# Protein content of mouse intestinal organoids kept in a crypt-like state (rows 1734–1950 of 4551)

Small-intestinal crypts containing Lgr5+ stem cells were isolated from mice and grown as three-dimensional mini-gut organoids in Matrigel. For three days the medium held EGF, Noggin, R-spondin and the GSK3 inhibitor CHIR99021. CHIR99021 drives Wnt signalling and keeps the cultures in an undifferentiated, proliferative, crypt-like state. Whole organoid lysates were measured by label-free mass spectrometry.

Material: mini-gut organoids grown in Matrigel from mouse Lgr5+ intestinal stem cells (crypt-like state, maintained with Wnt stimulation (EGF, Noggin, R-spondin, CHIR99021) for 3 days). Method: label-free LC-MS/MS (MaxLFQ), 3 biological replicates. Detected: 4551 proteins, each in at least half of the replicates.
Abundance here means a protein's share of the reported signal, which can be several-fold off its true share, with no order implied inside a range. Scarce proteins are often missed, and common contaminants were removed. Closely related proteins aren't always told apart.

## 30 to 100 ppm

| symbol | protein |
| --- | --- |
| Abcb8 | Mitochondrial potassium channel ATP-binding subunit |
| Acad11 | Acyl-CoA dehydrogenase family member 11 |
| Acad8 | Isobutyryl-CoA dehydrogenase, mitochondrial |
| Acp6 | Lysophosphatidic acid phosphatase type 6 |
| Acsf2 | Medium-chain acyl-CoA ligase ACSF2, mitochondrial |
| Acsl4 | Long-chain-fatty-acid--CoA ligase 4 |
| Adnp | Activity-dependent neuroprotector homeobox protein |
| Adpgk | ADP-dependent glucokinase |
| Aga | N(4)-(beta-N-acetylglucosaminyl)-L-asparaginase |
| Ap3d1 | AP-3 complex subunit delta-1 |
| App | Amyloid-beta precursor protein |
| Aqr | RNA helicase aquarius |
| Arglu1 | Arginine and glutamate-rich protein 1 |
| Arhgef1 | Rho guanine nucleotide exchange factor 1 |
| Asah1 | Acid ceramidase |
| Baiap2l1 | BAR/IMD domain-containing adapter protein 2-like 1 |
| Bcat2 | Branched-chain-amino-acid aminotransferase, mitochondrial |
| Bysl | Bystin |
| Capn2 | Calpain-2 catalytic subunit |
| Casp1 | Caspase-1 |
| Casp3 | Caspase-3 |
| Cfdp1 | Craniofacial development protein 1 |
| Chchd2 | Coiled-coil-helix-coiled-coil-helix domain-containing protein 2 |
| Cherp | Calcium homeostasis endoplasmic reticulum protein |
| Chtop | Chromatin target of PRMT1 protein |
| Coasy | Bifunctional coenzyme A synthase |
| Comt | Catechol O-methyltransferase |
| Cpsf3 | Cleavage and polyadenylation specificity factor subunit 3 |
| Cpt1a | Carnitine O-palmitoyltransferase 1, liver isoform |
| Crnkl1 | Crooked neck-like protein 1 |
| Csrp2 | Cysteine and glycine-rich protein 2 |
| Cstf2 | Cleavage stimulation factor subunit 2 |
| Ctnnbl1 | Beta-catenin-like protein 1 |
| Cul3 | Cullin-3 |
| Cyp2b10 | Cytochrome P450 2B10 |
| Cystm1 | Cysteine-rich and transmembrane domain-containing protein 1 |
| Dcakd | Dephospho-CoA kinase domain-containing protein |
| Ddc | Aromatic-L-amino-acid decarboxylase |
| Ddi2 | Protein DDI1 homolog 2 |
| Ddt | D-dopachrome decarboxylase |
| Ddx10 | Probable ATP-dependent RNA helicase DDX10 |
| Ddx27 | Probable ATP-dependent RNA helicase DDX27 |
| Ddx47 | Probable ATP-dependent RNA helicase DDX47 |
| Defa5 | Alpha-defensin 5 |
| Dera | Deoxyribose-phosphate aldolase |
| Dhcr24 | Delta(24)-sterol reductase |
| Dnajc11 | DnaJ homolog subfamily C member 11 |
| Dnajc2 | DnaJ homolog subfamily C member 2 |
| Dock11 | Dedicator of cytokinesis protein 11 |
| Dpy30 | Protein dpy-30 homolog |
| Ehmt1 | Histone-lysine N-methyltransferase EHMT1 |
| Eif2b2 | Translation initiation factor eIF2B subunit beta |
| Eif2b4 | Translation initiation factor eIF2B subunit delta |
| Emc2 | ER membrane protein complex subunit 2 |
| Emg1 | Ribosomal RNA small subunit methyltransferase NEP1 |
| Entpd5 | Ectonucleoside triphosphate diphosphohydrolase 5 |
| Epb41 | Protein 4.1 |
| Epb41l5 | Band 4.1-like protein 5 |
| Erg28 | Ergosterol biosynthetic protein 28 homolog |
| Fam83h | Protein FAM83H |
| Fam98a | Protein FAM98A |
| Fhl2 | Four and a half LIM domains protein 2 |
| Fip1l1 | Pre-mRNA 3'-end-processing factor FIP1 |
| Fmr1 | Fragile X messenger ribonucleoprotein 1 |
| Galnt3 | Polypeptide N-acetylgalactosaminyltransferase 3 |
| Gatad2a | Transcriptional repressor p66 alpha |
| Gclm | Glutamate--cysteine ligase regulatory subunit |
| Glyr1 | Cytokine-like nuclear factor N-PAC |
| Gmppa | Mannose-1-phosphate guanylyltransferase regulatory subunit alpha |
| Gng5 | Guanine nucleotide-binding protein G(I)/G(S)/G(O) subunit gamma-5 |
| Gps1 | COP9 signalosome complex subunit 1 |
| Gtpbp1 | GTP-binding protein 1 |
| Gvin1 | Interferon-induced very large GTPase 1 |
| Hars2 | Histidine--tRNA ligase, mitochondrial |
| Hdac2 | Histone deacetylase 2 |
| Hexb | Beta-hexosaminidase subunit beta |
| Hsd17b8 | (3R)-3-hydroxyacyl-CoA dehydrogenase |
| Ifitm3 | Interferon-induced transmembrane protein 3 |
| Ilvbl | 2-hydroxyacyl-CoA lyase 2 |
| Itpa | Inosine triphosphate pyrophosphatase |
| Jpt2 | Jupiter microtubule associated homolog 2 |
| Kgd4 | Alpha-ketoglutarate dehydrogenase component 4 |
| Kif4 | Chromosome-associated kinesin KIF4 |
| Krr1 | KRR1 small subunit processome component homolog |
| Larp4 | La-related protein 4 |
| Larp4b | La-related protein 4B |
| Las1l | Ribosomal biogenesis protein LAS1L |
| Lig3 | DNA ligase 3 |
| Lrrc40 | Leucine-rich repeat-containing protein 40 |
| Lsm4 | U6 snRNA-associated Sm-like protein LSm4 |
| Lsm6 | U6 snRNA-associated Sm-like protein LSm6 |
| Lsr | Lipolysis-stimulated lipoprotein receptor |
| Man2b1 | Lysosomal alpha-mannosidase |
| Mapre2 | Microtubule-associated protein RP/EB family member 2 |
| Mavs | Mitochondrial antiviral-signaling protein |
| Mbnl1 | Muscleblind-like protein 1 |
| Micu1 | Calcium uptake protein 1, mitochondrial |
| Micu2 | Calcium uptake protein 2, mitochondrial |
| Mix23 | Protein MIX23 |
| Mpc2 | Mitochondrial pyruvate carrier 2 |
| Mrpl10 | Large ribosomal subunit protein uL10m |
| Mrpl14 | Large ribosomal subunit protein uL14m |
| Mrpl23 | Large ribosomal subunit protein uL23m |
| Mrpl28 | Large ribosomal subunit protein bL28m |
| Mrpl30 | Large ribosomal subunit protein uL30m |
| Mrpl38 | Large ribosomal subunit protein mL38 |
| Mrpl4 | Large ribosomal subunit protein uL4m |
| Mrpl40 | Large ribosomal subunit protein mL40 |
| Mrpl41 | Large ribosomal subunit protein mL41 |
| Mrpl46 | Large ribosomal subunit protein mL46 |
| Mrpl49 | Large ribosomal subunit protein mL49 |
| Mrps16 | Small ribosomal subunit protein bS16m |
| Mrps17 | Small ribosomal subunit protein uS17m |
| Mrps2 | Small ribosomal subunit protein uS2m |
| Mrps24 | Small ribosomal subunit protein uS3m |
| Mrps25 | Small ribosomal subunit protein mS25 |
| Mrps26 | Small ribosomal subunit protein mS26 |
| Muc2 | Mucin-2 |
| Myadm | Myeloid-associated differentiation marker |
| Ncaph | Condensin complex subunit 2 |
| Ncor1 | Nuclear receptor corepressor 1 |
| Ndufa3 | NADH dehydrogenase [ubiquinone] 1 alpha subcomplex subunit 3 |
| Ndufb3 | NADH dehydrogenase [ubiquinone] 1 beta subcomplex subunit 3 |
| Ndufs4 | NADH dehydrogenase [ubiquinone] iron-sulfur protein 4, mitochondrial |
| Nectin2 | Nectin-2 |
| Nmral1 | NmrA-like family domain-containing protein 1 |
| Nop14 | Nucleolar protein 14 |
| Nqo1 | NAD(P)H dehydrogenase [quinone] 1 |
| Nrdc | Nardilysin |
| Nt5c | 5'(3')-deoxyribonucleotidase, cytosolic type |
| Nudcd2 | NudC domain-containing protein 2 |
| Nudt5 | ADP-sugar pyrophosphatase |
| Nup85 | Nuclear pore complex protein Nup85 |
| Osbp | Oxysterol-binding protein 1 |
| Pak1ip1 | p21-activated protein kinase-interacting protein 1 |
| Paox | Peroxisomal N(1)-acetyl-spermine/spermidine oxidase |
| Pawr | PRKC apoptosis WT1 regulator protein |
| Pbrm1 | Protein polybromo-1 |
| Pcnp | PEST proteolytic signal-containing nuclear protein |
| Pdcd5 | Programmed cell death protein 5 |
| Pds5b | Sister chromatid cohesion protein PDS5 homolog B |
| Pfdn2 | Prefoldin subunit 2 |
| Pgm3 | Phosphoacetylglucosamine mutase |
| Pigt | GPI-anchor transamidase component PIGT |
| Pitpna | Phosphatidylinositol transfer protein alpha isoform |
| Plpbp | Pyridoxal phosphate homeostasis protein |
| Polrmt | DNA-directed RNA polymerase, mitochondrial |
| Ppil1 | Peptidyl-prolyl cis-trans isomerase-like 1 |
| Ppp4r3a | Serine/threonine-protein phosphatase 4 regulatory subunit 3A |
| Ppp5c | Serine/threonine-protein phosphatase 5 |
| Prkag1 | 5'-AMP-activated protein kinase subunit gamma-1 |
| Psmd9 | 26S proteasome non-ATPase regulatory subunit 9 |
| Pus1 | Pseudouridylate synthase 1 homolog |
| Pus7 | Pseudouridylate synthase 7 homolog |
| Pwp2 | Periodic tryptophan protein 2 homolog |
| Pycr3 | Pyrroline-5-carboxylate reductase 3 |
| Qsox1 | Sulfhydryl oxidase 1 |
| Rab25 | Ras-related protein Rab-25 |
| Rab35 | Ras-related protein Rab-35 |
| Rala | Ras-related protein Ral-A |
| Rars2 | Probable arginine--tRNA ligase, mitochondrial |
| Rbm17 | Splicing factor 45 |
| Rbm28 | RNA-binding protein 28 |
| Reg4 | Regenerating islet-derived protein 4 |
| Rfc3 | Replication factor C subunit 3 |
| Rhpn2 | Rhophilin-2 |
| Rnmt | mRNA cap guanine-N(7) methyltransferase |
| Rnps1 | RNA-binding protein with serine-rich domain 1 |
| Rpf2 | Ribosome production factor 2 homolog |
| Rprd1b | Regulation of nuclear pre-mRNA domain-containing protein 1B |
| Rps6ka3 | Ribosomal protein S6 kinase alpha-3 |
| Rrp9 | U3 small nucleolar RNA-interacting protein 2 |
| Samhd1 | Deoxynucleoside triphosphate triphosphohydrolase SAMHD1 |
| Sec16a | Protein transport protein Sec16A |
| Sec23ip | SEC23-interacting protein |
| Sgta | Small glutamine-rich tetratricopeptide repeat-containing protein alpha |
| Sh3bgrl | Adapter Sh3bgrl |
| Sin3a | Paired amphipathic helix protein Sin3a |
| Skic8 | Superkiller complex protein 8 |
| Slc1a5 | Neutral amino acid transporter B(0) |
| Slc4a7 | Sodium bicarbonate cotransporter 3 |
| Smarcc2 | SWI/SNF complex subunit SMARCC2 |
| Smpd4 | Sphingomyelin phosphodiesterase 4 |
| Snrpc | U1 small nuclear ribonucleoprotein C |
| Spint2 | Kunitz-type protease inhibitor 2 |
| Srpk1 | SRSF protein kinase 1 |
| Srpra | Signal recognition particle receptor subunit alpha |
| Srsf10 | Serine/arginine-rich splicing factor 10 |
| Stam | Signal transducing adapter molecule 1 |
| Stard10 | START domain-containing protein 10 |
| Stx7 | Syntaxin-7 |
| Stxbp2 | Syntaxin-binding protein 2 |
| Supv3l1 | ATP-dependent RNA helicase SUPV3L1, mitochondrial |
| Synj2bp | Synaptojanin-2-binding protein |
| Taco1 | Translational activator of cytochrome c oxidase 1 |
| Tango2 | Transport and Golgi organization 2 homolog |
| Tbca | Tubulin-specific chaperone A |
| Tbcd | Tubulin-specific chaperone D |
| Tbl2 | Transducin beta-like protein 2 |
| Timm9 | Mitochondrial import inner membrane translocase subunit Tim9 |
| Trip12 | E3 ubiquitin-protein ligase TRIP12 |
| Tspan14 | Tetraspanin-14 |
| Tsr1 | Pre-rRNA-processing protein TSR1 homolog |
| Ttn | Titin |
| Tyms | Thymidylate synthase |
| Uba6 | Ubiquitin-like modifier-activating enzyme 6 |
| Ube2d3/Ube2d2 | Ubiquitin-conjugating enzyme E2 D3 |
| Ube2i | SUMO-conjugating enzyme UBC9 |
| Ube2m | NEDD8-conjugating enzyme Ubc12 |
| Ubxn1 | UBX domain-containing protein 1 |
| Utp18 | U3 small nucleolar RNA-associated protein 18 homolog |
| Wdr46 | WD repeat-containing protein 46 |
| Wdr75 | WD repeat-containing protein 75 |
| Wdr82 | WD repeat-containing protein 82 |
| Xrcc5 | X-ray repair cross-complementing protein 5 |
| Ythdf2 | YTH domain-containing family protein 2 |
| Znf207 | BUB3-interacting and GLEBS motif-containing protein ZNF207 |